Quiescent (G0) versus cycling (G1) human acute myeloid leukemia cells: protein changes

Human acute myeloid leukemia cells were separated by cell-cycle state into quiescent cells in G0 and cycling cells in G1, and whole-cell proteomes of the two fractions were compared. Quiescent AML cells are enriched for leukemic stem cell function, which is thought to drive relapse after therapy. The study reports that these cells have high autophagic activity and depend on ferritinophagy, in which the cargo receptor NCOA4 delivers ferritin to lysosomes to free iron.

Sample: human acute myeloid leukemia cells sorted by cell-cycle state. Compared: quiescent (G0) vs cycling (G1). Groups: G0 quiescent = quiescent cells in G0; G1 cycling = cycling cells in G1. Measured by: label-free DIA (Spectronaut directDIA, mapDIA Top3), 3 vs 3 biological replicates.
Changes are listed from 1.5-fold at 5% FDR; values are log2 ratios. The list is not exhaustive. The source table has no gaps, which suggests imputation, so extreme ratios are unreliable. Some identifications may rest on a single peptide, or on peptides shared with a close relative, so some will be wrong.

Of 4766 proteins tested, 15 were higher and 24 lower in “G0 quiescent” than in “G1 cycling”.

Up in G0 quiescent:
CCND3 (G1/S-specific cyclin-D3) [P30281]: +1.8, 3/3 agree, q=0.03
SLC25A25/SLC25A23 (Mitochondrial adenyl nucleotide antiporter SLC25A25) [Q6KCM7]: +1.7, 3/3 agree, q=0.004
HSPB1 (Heat shock protein beta-1) [P04792]: +1.6, 3/3 agree, q=0.0003
ANXA5 (Annexin A5) [P08758]: +1.3, 3/3 agree, q=0.009
GCHFR (GTP cyclohydrolase 1 feedback regulatory protein) [P30047]: +1.2, 3/3 agree, q=0.01
DPYSL2 (Dihydropyrimidinase-related protein 2) [Q16555]: +1.0, 3/3 agree, q=0.004
CDKN1B (Cyclin-dependent kinase inhibitor 1B) [P46527]: +1.0, 3/3 agree, q=0.005
SCRN1 (Secernin-1) [Q12765]: +0.9, 3/3 agree, q=0.005
CDKN2C (Cyclin-dependent kinase 4 inhibitor C) [P42773]: +0.8, 3/3 agree, q=0.04
PRTFDC1 (Phosphoribosyltransferase domain-containing protein 1) [Q9NRG1]: +0.6, 3/3 agree, q=0.04
H1-0 (Histone H1.0) [P07305]: +0.6, 3/3 agree, q=0.02
HEMGN (Hemogen) [Q9BXL5]: +0.6, 3/3 agree, q=0.03
DCK (Deoxycytidine kinase) [P27707]: +0.6, 3/3 agree, q=0.008
CAST (Calpastatin) [P20810]: +0.6, 3/3 agree, q=0.007
SERPINB9 (Serpin B9) [P50453]: +0.6, 3/3 agree, q=0.005

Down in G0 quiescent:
AZU1 (Azurocidin) [P20160]: -3.5, 3/3 agree, q=3e-05
RNASE3 (Eosinophil cationic protein) [P12724]: -3.2, 3/3 agree, q=0.002
CTSG (Cathepsin G) [P08311]: -2.9, 3/3 agree, q=3e-05
ELANE (Neutrophil elastase) [P08246]: -2.7, 3/3 agree, q=0.009
SERPINB2 (Plasminogen activator inhibitor 2) [P05120]: -2.3, 3/3 agree, q=0.005
MPO (Myeloperoxidase) [P05164]: -2.2, 3/3 agree, q=0.003
LYZ (Lysozyme C) [P61626]: -2.1, 3/3 agree, q=3e-05
SERPINB10 (Serpin B10) [P48595]: -2.0, 3/3 agree, q=0.02
PLIN2 (Perilipin-2) [Q99541]: -0.9, 3/3 agree, q=0.03
RNASE2 (Non-secretory ribonuclease) [P10153]: -0.9, 3/3 agree, q=0.01
TTF2 (Transcription termination factor 2) [Q9UNY4]: -0.8, 3/3 agree, q=0.04
RAB27A (Ras-related protein Rab-27A) [P51159]: -0.8, 3/3 agree, q=0.003
RPL22L1 (Ribosomal protein eL22-like) [Q6P5R6]: -0.8, 3/3 agree, q=0.03
UGT3A2 (UDP-glucuronosyltransferase 3A2) [Q3SY77]: -0.8, 3/3 agree, q=0.008
CREG1 (Protein CREG1) [O75629]: -0.8, 3/3 agree, q=0.04
GRN (Progranulin) [P28799]: -0.7, 3/3 agree, q=0.003
GLUL (Glutamine synthetase) [P15104]: -0.7, 3/3 agree, q=0.002
MGLL (Monoglyceride lipase) [Q99685]: -0.7, 3/3 agree, q=0.02
RRM1 (Ribonucleoside-diphosphate reductase large subunit) [P23921]: -0.7, 3/3 agree, q=0.03
CLC (Galectin-10) [Q05315]: -0.6, 3/3 agree, q=0.03
PTGIS (Prostacyclin synthase) [Q16647]: -0.6, 3/3 agree, q=0.03
MAN2B1 (Lysosomal alpha-mannosidase) [O00754]: -0.6, 3/3 agree, q=0.006
STAB1 (Stabilin-1) [Q9NY15]: -0.6, 3/3 agree, q=0.007
GM2A (Ganglioside GM2 activator) [P17900]: -0.6, 3/3 agree, q=0.007

The CDK inhibitors p27 (CDKN1B) and p18 (CDKN2C) are higher in the quiescent fraction, in keeping with cell-cycle arrest; the G1 cyclin D3 (CCND3) is also higher. Azurophil granule proteins, including azurocidin, neutrophil elastase, cathepsin G and myeloperoxidase, are several-fold lower in G0 cells. The cycling fraction may therefore contain more maturing, granule-bearing myeloid cells, which is a shift in cell type as well as in cell-cycle state.